**Daphnia magna APZ42_016204 Basement membrane-specific heparan sulfate proteoglycan core protein [A0A165AJC7]**

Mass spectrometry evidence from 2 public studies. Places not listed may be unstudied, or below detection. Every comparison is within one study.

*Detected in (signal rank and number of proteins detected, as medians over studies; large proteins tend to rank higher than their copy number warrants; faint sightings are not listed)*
  whole body; no. 580 of 4400 (1 study)
  whole organism; no. 660 of 2300 (1 study)
  gut; no. 1400 of 5000 (1 study)